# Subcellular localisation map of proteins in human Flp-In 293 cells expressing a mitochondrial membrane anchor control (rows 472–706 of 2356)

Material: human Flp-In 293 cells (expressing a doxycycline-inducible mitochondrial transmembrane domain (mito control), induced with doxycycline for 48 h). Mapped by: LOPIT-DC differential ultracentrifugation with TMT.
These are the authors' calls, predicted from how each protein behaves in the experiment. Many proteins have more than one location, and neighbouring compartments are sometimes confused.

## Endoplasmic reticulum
* AGPAT1 1-acyl-sn-glycerol-3-phosphate acyltransferase alpha [Q99943]
* AGPAT3 1-acyl-sn-glycerol-3-phosphate acyltransferase gamma [Q9NRZ7]
* ALG11 GDP-Man:Man(3)GlcNAc(2)-PP-Dol alpha-1,2-mannosyltransferase [Q2TAA5]
* ALG9 Alpha-1,2-mannosyltransferase ALG9 [Q9H6U8]
* ASPH Aspartyl/asparaginyl beta-hydroxylase [Q12797]
* ATL2 Atlastin-2 [Q8NHH9]
* ATP2A2 Sarcoplasmic/endoplasmic reticulum calcium ATPase 2 [P16615]
* B3GLCT Beta-1,3-glucosyltransferase [Q6Y288]
* BCAP31 B-cell receptor-associated protein 31 [P51572]
* BNIP1 Vesicle transport protein SEC20 [Q12981]
* CAMLG Guided entry of tail-anchored proteins factor CAMLG [P49069]
* CANX Calnexin [P27824]
* CCDC134 Coiled-coil domain-containing protein 134 [Q9H6E4]
* CDIPT CDP-diacylglycerol--inositol 3-phosphatidyltransferase [O14735]
* CDKAL1 Threonylcarbamoyladenosine tRNA methylthiotransferase [Q5VV42]
* CDS1 Phosphatidate cytidylyltransferase 1 [Q92903]
* CDS2 Phosphatidate cytidylyltransferase 2 [O95674]
* CLGN Calmegin [O14967]
* CLPTM1L Lipid scramblase CLPTM1L [Q96KA5]
* CNPY2 Protein canopy homolog 2 [Q9Y2B0]
* CNPY3 Protein canopy homolog 3 [Q9BT09]
* COLGALT1 Procollagen galactosyltransferase 1 [Q8NBJ5]
* COMT Catechol O-methyltransferase [P21964]: UniProt gives cytoplasm and cell membrane
* CYP4X1 Cytochrome P450 4X1 [Q8N118]
* DDOST Dolichyl-diphosphooligosaccharide--protein glycosyltransferase 48 kDa subunit [P39656]
* DHCR7 7-dehydrocholesterol reductase [Q9UBM7]
* DNAJB12 DnaJ homolog subfamily B member 12 [Q9NXW2]
* DNAJC25 DnaJ homolog subfamily C member 25 [Q9H1X3]
* DPM1 Dolichol-phosphate mannosyltransferase subunit 1 [O60762]
* DPM3 Dolichol-phosphate mannosyltransferase subunit 3 [Q9P2X0]
* EDEM3 ER degradation-enhancing alpha-mannosidase-like protein 3 [Q9BZQ6]
* EMC1 ER membrane protein complex subunit 1 [Q8N766]
* EMC3 ER membrane protein complex subunit 3 [Q9P0I2]
* EPHX1 Epoxide hydrolase 1 [P07099]
* EPHX4 Epoxide hydrolase 4 [Q8IUS5]
* ERLEC1 Endoplasmic reticulum lectin 1 [Q96DZ1]
* ERLIN1 Erlin-1 [O75477]
* ERLIN2 Erlin-2 [O94905]
* ERMP1 Endoplasmic reticulum metallopeptidase 1 [Q7Z2K6]
* ERP29 Endoplasmic reticulum resident protein 29 [P30040]
* ERP44 Endoplasmic reticulum resident protein 44 [Q9BS26]
* FADS2 Acyl-CoA 6-desaturase [O95864]
* FAF2 FAS-associated factor 2 [Q96CS3]
* FKBP2 Peptidyl-prolyl cis-trans isomerase FKBP2 [P26885]
* FKBP9 Peptidyl-prolyl cis-trans isomerase FKBP9 [O95302]
* FNDC3A Fibronectin type-III domain-containing protein 3A [Q9Y2H6]: UniProt gives Golgi
* GDPD1 Lysophospholipase D GDPD1 [Q8N9F7]
* GPAA1 GPI-anchor transamidase component GPAA1 [O43292]
* GPAT4 Glycerol-3-phosphate acyltransferase 4 [Q86UL3]
* GPX8 Probable glutathione peroxidase 8 [Q8TED1]
* H6PD GDH/6PGL endoplasmic bifunctional protein [O95479]
* HACD3 Very-long-chain (3R)-3-hydroxyacyl-CoA dehydratase 3 [Q9P035]
* HLA-C HLA class I histocompatibility antigen, C alpha chain [P10321]
* HSD17B11 Estradiol 17-beta-dehydrogenase 11 [Q8NBQ5]
* HSD17B12 Very-long-chain 3-oxoacyl-CoA reductase [Q53GQ0]
* HYOU1 Hypoxia up-regulated protein 1 [Q9Y4L1]
* ICMT Protein-S-isoprenylcysteine O-methyltransferase [O60725]
* ILVBL 2-hydroxyacyl-CoA lyase 2 [A1L0T0]
* ITPR2 Inositol 1,4,5-trisphosphate-gated calcium channel ITPR2 [Q14571]
* ITPR3 Inositol 1,4,5-trisphosphate-gated calcium channel ITPR3 [Q14573]
* JAGN1 Protein jagunal homolog 1 [Q8N5M9]
* KTN1 Kinectin [Q86UP2]
* LCLAT1 Lysocardiolipin acyltransferase 1 [Q6UWP7]
* LMF2 Lipase maturation factor 2 [Q9BU23]
* LPCAT2 Lysophosphatidylcholine acyltransferase 2 [Q7L5N7]
* LSS Lanosterol synthase [P48449]
* MACO1 Macoilin [Q8N5G2]
* MBOAT7 Membrane-bound acylglycerophosphatidylinositol O-acyltransferase MBOAT7 [Q96N66]
* MESD LRP chaperone MESD [Q14696]
* MFSD10 Major facilitator superfamily domain-containing protein 10 [Q14728]: UniProt gives nucleus and cell membrane
* MIA3 Transport and Golgi organization protein 1 homolog [Q5JRA6]
* MINPP1 Multiple inositol polyphosphate phosphatase 1 [Q9UNW1]
* MOGS Mannosyl-oligosaccharide glucosidase [Q13724]
* MOSPD2 Motile sperm domain-containing protein 2 [Q8NHP6]
* NSDHL Sterol-4-alpha-carboxylate 3-dehydrogenase, decarboxylating [Q15738]
* ODR4 Protein odr-4 homolog [Q5SWX8]
* OTULINL Inactive ubiquitin thioesterase OTULINL [Q9NUU6]
* P4HB Protein disulfide-isomerase [P07237]
* PCYOX1 Prenylcysteine oxidase 1 [Q9UHG3]: UniProt gives lysosome
* PDIA3 Protein disulfide-isomerase A3 [P30101]
* PDIA4 Protein disulfide-isomerase A4 [P13667]
* PDIA5 Protein disulfide-isomerase A5 [Q14554]
* PDIA6 Protein disulfide-isomerase A6 [Q15084]
* PGRMC1 Membrane-associated progesterone receptor component 1 [O00264]
* PIGA Phosphatidylinositol N-acetylglucosaminyltransferase subunit A [P37287]
* PIGK GPI-anchor transamidase [Q92643]
* PIGN GPI ethanolamine phosphate transferase 1 [O95427]
* PIGS GPI-anchor transamidase component PIGS [Q96S52]
* PIGT GPI-anchor transamidase component PIGT [Q969N2]
* PLOD1 Procollagen-lysine,2-oxoglutarate 5-dioxygenase 1 [Q02809]
* PLOD3 Multifunctional procollagen lysine hydroxylase and glycosyltransferase LH3 [O60568]
* POFUT1 GDP-fucose protein O-fucosyltransferase 1 [Q9H488]
* POGLUT1 Protein O-glucosyltransferase 1 [Q8NBL1]
* POGLUT3 Protein O-glucosyltransferase 3 [Q7Z4H8]
* POMK Protein O-mannose kinase [Q9H5K3]
* PON2 Serum paraoxonase/arylesterase 2 [Q15165]
* POR NADPH--cytochrome P450 reductase [P16435]
* PPIB Peptidyl-prolyl cis-trans isomerase B [P23284]
* PREB Guanine nucleotide-exchange factor SEC12 [Q9HCU5]
* PTDSS2 Phosphatidylserine synthase 2 [Q9BVG9]
* RABL3 Rab-like protein 3 [Q5HYI8]
* RCN1 Reticulocalbin-1 [Q15293]
* RDH10 Retinol dehydrogenase 10 [Q8IZV5]
* RDH11 Retinol dehydrogenase 11 [Q8TC12]
* RPN1 Dolichyl-diphosphooligosaccharide--protein glycosyltransferase subunit 1 [P04843]
* SDF2L1 Stromal cell-derived factor 2-like protein 1 [Q9HCN8]
* SEC61B Protein transport protein Sec61 subunit beta [P60468]
* SEC62 Translocation protein SEC62 [Q99442]
* SEC63 Translocation protein SEC63 homolog [Q9UGP8]
* SELENOT Thioredoxin reductase-like selenoprotein T [P62341]
* SERPINH1 Serpin H1 [P50454]
* SGPL1 Sphingosine-1-phosphate lyase 1 [O95470]
* SIGMAR1 Sigma non-opioid intracellular receptor 1 [Q99720]
* SLC27A4 Long-chain fatty acid transport protein 4 [Q6P1M0]
* SLC33A1 Acetyl-coenzyme A transporter 1 [O00400]
* SLC37A4 Glucose-6-phosphate exchanger SLC37A4 [O43826]
* SLC41A3 Solute carrier family 41 member 3 [Q96GZ6]: UniProt gives mitochondrion
* SPCS3 Signal peptidase complex subunit 3 [P61009]
* SPTLC1 Serine palmitoyltransferase 1 [O15269]
* SPTLC2 Serine palmitoyltransferase 2 [O15270]
* SRPRA Signal recognition particle receptor subunit alpha [P08240]
* SRPRB Signal recognition particle receptor subunit beta [Q9Y5M8]
* SSR1 Translocon-associated protein subunit alpha [P43307]
* STIM1 Stromal interaction molecule 1 [Q13586]
* STIM2 Stromal interaction molecule 2 [Q9P246]
* STT3B Dolichyl-diphosphooligosaccharide--protein glycosyltransferase subunit STT3B [Q8TCJ2]
* SYVN1 E3 ubiquitin-protein ligase synoviolin [Q86TM6]
* TAP1 Antigen peptide transporter 1 [Q03518]
* TAPT1 Transmembrane anterior posterior transformation protein 1 homolog [Q6NXT6]: UniProt gives cytoplasm and cytoskeleton
* TBL2 Transducin beta-like protein 2 [Q9Y4P3]
* TECR Very-long-chain enoyl-CoA reductase [Q9NZ01]
* TEX264 Testis-expressed protein 264 [Q9Y6I9]
* TMEM120A Transmembrane protein 120A [Q9BXJ8]
* TMEM41A Transmembrane protein 41A [Q96HV5]
* TMEM43 Transmembrane protein 43 [Q9BTV4]
* TMT1B Thiol S-methyltransferase TMT1B [Q6UX53]
* TMX1 Thioredoxin-related transmembrane protein 1 [Q9H3N1]
* TMX3 Protein disulfide-isomerase TMX3 [Q96JJ7]
* TXNDC12 Thioredoxin domain-containing protein 12 [O95881]
* TXNDC5 Thioredoxin domain-containing protein 5 [Q8NBS9]
* UBAC2 Ubiquitin-associated domain-containing protein 2 [Q8NBM4]
* UBXN4 UBX domain-containing protein 4 [Q92575]
* UGGT1 UDP-glucose:glycoprotein glucosyltransferase 1 [Q9NYU2]
* VEZT Vezatin [Q9HBM0]: UniProt gives cell membrane and cell projection
* VMP1 Vacuole membrane protein 1 [Q96GC9]
* XXYLT1 Xyloside xylosyltransferase 1 [Q8NBI6]
* ZDHHC6 Palmitoyltransferase ZDHHC6 [Q9H6R6]

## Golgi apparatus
* B3GALT6 Beta-1,3-galactosyltransferase 6 [Q96L58]
* B3GAT3 Galactosylgalactosylxylosylprotein 3-beta-glucuronosyltransferase 3 [O94766]
* B4GALNT3 Beta-1,4-N-acetylgalactosaminyltransferase 3 [Q6L9W6]
* BPNT2 Golgi-resident adenosine 3',5'-bisphosphate 3'-phosphatase [Q9NX62]
* C1GALT1 Glycoprotein-N-acetylgalactosamine 3-beta-galactosyltransferase 1 [Q9NS00]
* CANT1 Soluble calcium-activated nucleotidase 1 [Q8WVQ1]
* CHSY1 Chondroitin sulfate synthase 1 [Q86X52]
* CSGALNACT2 Chondroitin sulfate N-acetylgalactosaminyltransferase 2 [Q8N6G5]
* DIPK1B Divergent protein kinase domain 1B [Q5VUD6]: UniProt gives endoplasmic reticulum
* DIPK2A Divergent protein kinase domain 2A [Q8NDZ4]
* EXT1 Exostosin-1 [Q16394]
* EXTL3 Exostosin-like 3 [O43909]
* FAM20B Glycosaminoglycan xylosylkinase [O75063]
* FUT8 Alpha-(1,6)-fucosyltransferase [Q9BYC5]
* GALNT1 Polypeptide N-acetylgalactosaminyltransferase 1 [Q10472]
* GALNT11 Polypeptide N-acetylgalactosaminyltransferase 11 [Q8NCW6]
* GALNT12 Polypeptide N-acetylgalactosaminyltransferase 12 [Q8IXK2]
* GALNT16 Polypeptide N-acetylgalactosaminyltransferase 16 [Q8N428]
* GALNT3 Polypeptide N-acetylgalactosaminyltransferase 3 [Q14435]
* GALNT4 Polypeptide N-acetylgalactosaminyltransferase 4 [Q8N4A0]
* GALNT6 Polypeptide N-acetylgalactosaminyltransferase 6 [Q8NCL4]
* GALNT7 N-acetylgalactosaminyltransferase 7 [Q86SF2]
* GLB1L2 Beta-galactosidase-1-like protein 2 [Q8IW92]: UniProt gives secreted
* GLCE D-glucuronyl C5-epimerase [O94923]
* GLG1 Golgi apparatus protein 1 [Q92896]
* GLT8D1 Glycosyltransferase 8 domain-containing protein 1 [Q68CQ7]
* GNPTAB N-acetylglucosamine-1-phosphotransferase subunits alpha/beta [Q3T906]
* GOLGA5 Golgin subfamily A member 5 [Q8TBA6]
* GOLGB1 Golgin subfamily B member 1 [Q14789]
* GOLIM4 Golgi integral membrane protein 4 [O00461]
* GOLM2 Protein GOLM2 [Q6P4E1]
* HS2ST1 Heparan sulfate 2-O-sulfotransferase 1 [Q7LGA3]
* KIAA2013 Uncharacterized protein KIAA2013 [Q8IYS2]
* MAN1A1 Mannosyl-oligosaccharide 1,2-alpha-mannosidase IA [P33908]
* MAN1A2 Mannosyl-oligosaccharide 1,2-alpha-mannosidase IB [O60476]
* MAN1B1 Endoplasmic reticulum mannosyl-oligosaccharide 1,2-alpha-mannosidase [Q9UKM7]: UniProt gives endoplasmic reticulum
* MAN2A1 Alpha-mannosidase 2 [Q16706]
* MANEAL Glycoprotein endo-alpha-1,2-mannosidase-like protein [Q5VSG8]
* MBTPS2 Membrane-bound transcription factor site-2 protease [O43462]
* MGAT1 Alpha-1,3-mannosyl-glycoprotein 2-beta-N-acetylglucosaminyltransferase [P26572]
* MGAT2 Alpha-1,6-mannosyl-glycoprotein 2-beta-N-acetylglucosaminyltransferase [Q10469]
* MGAT5 Alpha-1,6-mannosylglycoprotein 6-beta-N-acetylglucosaminyltransferase A [Q09328]
* PGAP4 GPI-N-acetylgalactosamine transferase PGAP4 [Q9BRR3]
* POMGNT1 Protein O-linked-mannose beta-1,2-N-acetylglucosaminyltransferase 1 [Q8WZA1]
* QSOX2 Sulfhydryl oxidase 2 [Q6ZRP7]
* RXYLT1 Ribitol-5-phosphate xylosyltransferase 1 [Q9Y2B1]
* SDF4 45 kDa calcium-binding protein [Q9BRK5]
* SFT2D3 Vesicle transport protein SFT2C [Q587I9]
* SLC35B2 Adenosine 3'-phospho 5'-phosphosulfate transporter 1 [Q8TB61]
* TM9SF4 Transmembrane 9 superfamily member 4 [Q92544]
* TMEM115 Transmembrane protein 115 [Q12893]
* TMEM165 Putative divalent cation/proton antiporter TMEM165 [Q9HC07]
* TMF1 TATA element modulatory factor [P82094]
* TPST2 Protein-tyrosine sulfotransferase 2 [O60704]
* UBIAD1 UbiA prenyltransferase domain-containing protein 1 [Q9Y5Z9]
* UXS1 UDP-glucuronic acid decarboxylase 1 [Q8NBZ7]
* YIPF3 Protein YIPF3 [Q9GZM5]
* YIPF4 Protein YIPF4 [Q9BSR8]
* ZDHHC13 Palmitoyltransferase ZDHHC13 [Q8IUH4]
* ZDHHC17 Palmitoyltransferase ZDHHC17 [Q8IUH5]

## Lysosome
* ACP2 Lysosomal acid phosphatase [P11117]
* ARSA Arylsulfatase A [P15289]
* ARSB Arylsulfatase B [P15848]
* ASAH1 Acid ceramidase [Q13510]
* CLN5 Bis(monoacylglycero)phosphate synthase CLN5 [O75503]
* CPVL Probable serine carboxypeptidase CPVL [Q9H3G5]
* CREG1 Protein CREG1 [O75629]: UniProt gives secreted
* CTSA Lysosomal protective protein [P10619]
* CTSB Cathepsin B [P07858]
* CTSC Dipeptidyl peptidase 1 [P53634]
* CTSL Procathepsin L [P07711]
* CTSZ Cathepsin Z [Q9UBR2]
* DNASE2 Deoxyribonuclease-2-alpha [O00115]
* FUCA1 Tissue alpha-L-fucosidase [P04066]
* FUCA2 Plasma alpha-L-fucosidase [Q9BTY2]: UniProt gives secreted
* GAA Lysosomal alpha-glucosidase [P10253]
* GALNS N-acetylgalactosamine-6-sulfatase [P34059]
* GBA1 Lysosomal acid glucosylceramidase [P04062]
* GGH Gamma-glutamyl hydrolase [Q92820]
* GLA Alpha-galactosidase A [P06280]
* GLB1 Beta-galactosidase [P16278]
* GM2A Ganglioside GM2 activator [P17900]
* HEXA Beta-hexosaminidase subunit alpha [P06865]
* HEXB Beta-hexosaminidase subunit beta [P07686]
* IFI30 Gamma-interferon-inducible lysosomal thiol reductase [P13284]
* LAMP1 Lysosome-associated membrane glycoprotein 1 [P11279]
* LGALS3BP Galectin-3-binding protein [Q08380]: UniProt gives secreted and extracellular space
* LGMN Legumain [Q99538]